VPS9 domain-containing protein 1 (vps9d1.L) in Xenopus laevis [A0A8J0U641]

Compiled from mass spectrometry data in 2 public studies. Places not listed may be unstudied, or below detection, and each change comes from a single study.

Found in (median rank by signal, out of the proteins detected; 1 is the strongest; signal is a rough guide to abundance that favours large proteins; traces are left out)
• oocytes: rank 3000 of 5100 (1 study)

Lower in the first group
• Xenopus laevis A6-MCI kidney epithelial cells (inducible Multicilin); dexamethasone (72 h) vs not induced: 1.6× (n=3)

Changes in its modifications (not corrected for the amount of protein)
• S123 phosphorylation (A0A8J0U641): progesterone-matured Xenopus laevis oocytes injected with HA-TRIM21 mRNA; Gwl depletion vs control antibody, at germinal vesicle breakdown: quantified only in control GVBD (n=5)